Title: Tryptophan and indole-related metabolites in feces of germ-free C57BL/6J mice

Feces were collected from adult male C57BL/6J mice raised germ-free, with no gut microbes. The extracts were analysed by liquid chromatography–mass spectrometry for a selected panel of tryptophan and its indole, oxindole, quinoline and kynurenine-pathway derivatives. Many of these compounds are made from dietary tryptophan by gut bacteria, and several activate the aryl hydrocarbon receptor (AhR). This panel covers only these compounds, not the whole fecal metabolome.

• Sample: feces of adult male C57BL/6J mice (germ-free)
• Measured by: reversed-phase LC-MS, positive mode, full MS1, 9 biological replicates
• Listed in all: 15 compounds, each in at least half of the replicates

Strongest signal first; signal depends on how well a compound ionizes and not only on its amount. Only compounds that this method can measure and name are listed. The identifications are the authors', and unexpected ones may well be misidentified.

Tryptophan; Indole-3-carboxaldehyde; 2,8-Quinolinediol; 2-Hydroxyquinoline; 2-Oxindole-3-acetic acid; Tryptophol; Kynurenic acid; Indole-3-acetaldehyde; Tryptamine; Indole; Indole-3-acetic acid; Oxindole; Indole-3-lactic acid; 3-Methyloxindole; Indole-3-propionic acid.

Tryptophan itself accounts for nearly all of the signal in the panel, which fits the lack of bacteria that would otherwise break it down. Microbial products such as indole and indole-3-propionic acid are still detected at low levels, possibly from the diet. Compounds like 2,8-quinolinediol are identified from spectra and should be treated as putative.